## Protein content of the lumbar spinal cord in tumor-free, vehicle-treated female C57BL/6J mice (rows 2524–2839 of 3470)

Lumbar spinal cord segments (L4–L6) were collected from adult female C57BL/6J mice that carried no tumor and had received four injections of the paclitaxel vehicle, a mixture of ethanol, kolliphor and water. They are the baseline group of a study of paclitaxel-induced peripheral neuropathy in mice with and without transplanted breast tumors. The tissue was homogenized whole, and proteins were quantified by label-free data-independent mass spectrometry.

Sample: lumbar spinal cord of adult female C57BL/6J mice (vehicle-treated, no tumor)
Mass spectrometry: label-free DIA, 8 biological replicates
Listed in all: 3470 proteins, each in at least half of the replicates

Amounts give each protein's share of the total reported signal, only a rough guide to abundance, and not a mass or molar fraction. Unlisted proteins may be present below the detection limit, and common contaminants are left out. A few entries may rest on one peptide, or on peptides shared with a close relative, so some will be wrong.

Avl9  20 ppm
Isca1  20 ppm
Mgst3  20 ppm
Ipo4  20 ppm
Tmpo  20 ppm
Ppcs  20 ppm
Dgkq  20 ppm
Rwdd1  20 ppm
Gak  20 ppm
Cfap74  20 ppm
Ndufaf4  19 ppm
Vps33b  19 ppm
Wdr48  19 ppm
Cdc42ep2  19 ppm
Lamc1  19 ppm
Oxsr1  19 ppm
Fam169a  19 ppm
Crbn  19 ppm
Inpp5a  19 ppm
Cpm  19 ppm
Vps51  19 ppm
Mvp  19 ppm
Itih2  19 ppm
Plxnb1  19 ppm
Mff  19 ppm
Pdpk1  19 ppm
Gstm2  19 ppm
Sec24a  19 ppm
Lamb2  19 ppm
Trim32  19 ppm
Tgm2  19 ppm
Tbc1d17  19 ppm
Rab39b  19 ppm
C1qa  19 ppm
Nlgn3  19 ppm
Rpl39  19 ppm
Dclk2  19 ppm
Tbc1d24  19 ppm
Fkbp8  19 ppm
Ppp1r12c  19 ppm
Eftud2  19 ppm
Rcn1  19 ppm
Gk  19 ppm
S100a11  19 ppm
Brsk2  19 ppm
Ptrhd1  19 ppm
Rap2b  19 ppm
Magi2  19 ppm
Cldn11  19 ppm
Camkk2  19 ppm
Eif1  19 ppm
Rnf7  19 ppm
Znf326  19 ppm
Snf8  19 ppm
Ccdc22  19 ppm
Vps33a  19 ppm
Kazn  19 ppm
Elmo1  18 ppm
Iqgap1  18 ppm
Q9CRC3 UPF0235 protein C15orf40 homolog  18 ppm
Camk2n2  18 ppm
Qars1  18 ppm
Aifm1  18 ppm
Myo6  18 ppm
Ndufb6  18 ppm
Papss1  18 ppm
Rgs10  18 ppm
Uevld  18 ppm
Dnajb4  18 ppm
Nat8l  18 ppm
Tnpo2  18 ppm
Elp2  18 ppm
Cab39l  18 ppm
Pgrmc2  18 ppm
Ggt7  18 ppm
Chmp7  18 ppm
Mtor  18 ppm
Ccdc6  18 ppm
Ttc38  18 ppm
Elp3  18 ppm
Ephx2  18 ppm
Urm1  18 ppm
Tcea1  18 ppm
Eif3m  18 ppm
Agt  18 ppm
Ankrd13d  18 ppm
Fbxl15  18 ppm
Unc13a  18 ppm
Hip1  18 ppm
Etnppl  18 ppm
Rasgrf1  18 ppm
Gfm1  18 ppm
Ccdc136  18 ppm
Pla2g7  18 ppm
Golph3  18 ppm
Vps8  18 ppm
Vps26c  18 ppm
Dpp7  18 ppm
Syne1  18 ppm
Agpat4  18 ppm
Pank4  18 ppm
Ddhd2  18 ppm
Akt3  18 ppm
Wdr11  18 ppm
Exosc4  18 ppm
Cfap36  18 ppm
Scly  18 ppm
Scarb2  18 ppm
Pym1  18 ppm
Galk1  18 ppm
Itih4  18 ppm
Cmtr1  18 ppm
Usp47  18 ppm
Polr2i  18 ppm
Txndc9  18 ppm
Ube3c  18 ppm
Dhx30  17 ppm
Cpt1c  17 ppm
Srp68  17 ppm
Tcf25  17 ppm
Itm2c  17 ppm
Nap1l5  17 ppm
Scai  17 ppm
Phka1  17 ppm
Hsd17b11  17 ppm
Prkaa1  17 ppm
Araf  17 ppm
Chid1  17 ppm
Atg2b  17 ppm
Cryl1  17 ppm
Ica1  17 ppm
Ldah  17 ppm
Znf428  17 ppm
Sh3glb1  17 ppm
Selenom  17 ppm
Mpc1  17 ppm
Synm  17 ppm
Rprd1b  17 ppm
Wwox  17 ppm
Ccdc90b  17 ppm
Dbt  17 ppm
Atg5  17 ppm
Tmem9/Tmem9b  17 ppm
Rap1b  17 ppm
Prodh  17 ppm
Slc44a2  17 ppm
Nova2  17 ppm
Lactb2  17 ppm
Bckdha  17 ppm
Pclo  17 ppm
Aspscr1  17 ppm
Nptx1  17 ppm
Acin1  17 ppm
Aamdc  17 ppm
Mid1ip1  17 ppm
Marcksl1  17 ppm
Nceh1  17 ppm
Pir  17 ppm
Lims1  17 ppm
Nrbp1  17 ppm
Nipa1  17 ppm
Nsdhl  17 ppm
Skt  17 ppm
Ric8a  17 ppm
Hscb  17 ppm
Tfrc  17 ppm
Get4  17 ppm
Agfg1  17 ppm
Chga  17 ppm
Trim9  17 ppm
Rraga  17 ppm
Carmil2  17 ppm
Vps25  17 ppm
Upf1  17 ppm
Ankfy1  17 ppm
Reps1  17 ppm
Dnaja4  17 ppm
Cep170b  17 ppm
Iqsec3  17 ppm
Rbm14  17 ppm
Dnpep  17 ppm
Pmpcb  17 ppm
Srgap1  17 ppm
Atxn2l  17 ppm
Pik3r1  16 ppm
Cpne3  16 ppm
Dst  16 ppm
Rpn2  16 ppm
Cpeb3  16 ppm
Rcc2  16 ppm
Lrrc47  16 ppm
Snrnp27  16 ppm
Bend6  16 ppm
Cbr3  16 ppm
Tmem205  16 ppm
Atxn2  16 ppm
Golga2  16 ppm
Cpne1  16 ppm
Npepl1  16 ppm
Arfip2  16 ppm
Eif2s2  16 ppm
Samhd1  16 ppm
Copg2  16 ppm
Vps28  16 ppm
Twf2  16 ppm
Phb2  16 ppm
Crot  16 ppm
Slc1a4  16 ppm
Rab33b/Rab33a  16 ppm
Hdgfl2  16 ppm
Ppp1r14b  16 ppm
Sarm1  16 ppm
Cdc42ep1  16 ppm
Ythdf3  16 ppm
Gpr37  16 ppm
Ilvbl  16 ppm
Spock2  16 ppm
Dguok  16 ppm
Rnf126  16 ppm
Nudt4  16 ppm
Cope  16 ppm
Usp11  16 ppm
Prkca  16 ppm
Pkig  16 ppm
Smyd5  16 ppm
Srpk2  16 ppm
Lrrc40  16 ppm
C1s1  16 ppm
Slc8a2  16 ppm
Rab24  16 ppm
Sbf1  16 ppm
Pdzd8  16 ppm
Ddc  16 ppm
G6pc3  16 ppm
Abcd3  16 ppm
Eif2a  16 ppm
Wdr41  16 ppm
Cd47  16 ppm
Rpa2  16 ppm
Afg1l  16 ppm
Ttc39b  16 ppm
Nherf2  15 ppm
Rptor  15 ppm
C9orf72  15 ppm
Nolc1  15 ppm
Serpinf2  15 ppm
Sirt5  15 ppm
Setd3  15 ppm
Ppp1r11  15 ppm
Cav1  15 ppm
Micu1  15 ppm
Eif1b  15 ppm
Stmn2  15 ppm
Dhx15  15 ppm
Ago1  15 ppm
Slk  15 ppm
Ppm1g  15 ppm
Sumo1  15 ppm
Hmgb3  15 ppm
Ugt8  15 ppm
Pik3r4  15 ppm
Serpinc1  15 ppm
Acox1  15 ppm
Eif4ebp2  15 ppm
Pex19  15 ppm
Sephs1  15 ppm
Ap1s1  15 ppm
Slc39a10  15 ppm
Ufl1  15 ppm
Ube4b  15 ppm
Unc119b/Unc119  15 ppm
Fuom  15 ppm
Exoc4  15 ppm
Amer2  15 ppm
Tsg101  15 ppm
Inf2  15 ppm
Grn  15 ppm
Cdk16  15 ppm
Scn1a  15 ppm
Casq1  15 ppm
Umps  15 ppm
Trappc13  15 ppm
Gpr158  15 ppm
Hmgcs2  15 ppm
Plaat3  15 ppm
Msra  15 ppm
Tph2  15 ppm
Atp9a  15 ppm
Hcfc1  15 ppm
Mlc1  15 ppm
Sntb1  15 ppm
Prkag1  14 ppm
Washc1  14 ppm
Eef1e1  14 ppm
Surf4  14 ppm
Eif3h  14 ppm
Kbtbd2  14 ppm
Parva  14 ppm
Thumpd3  14 ppm
Tubg1/Tubg2  14 ppm
Apex1  14 ppm
Srr  14 ppm
Cbs  14 ppm
Luzp1  14 ppm
Triap1  14 ppm
Ptprn2  14 ppm
Q9D7E4 UPF0449 protein C19orf25 homolog  14 ppm
Hspbp1  14 ppm
Ctnna1  14 ppm
Eif4g2  14 ppm
Polr2h  14 ppm
Chchd4  14 ppm
Txndc5  14 ppm
Plxna4  14 ppm
Polr2a  14 ppm
Actg1  14 ppm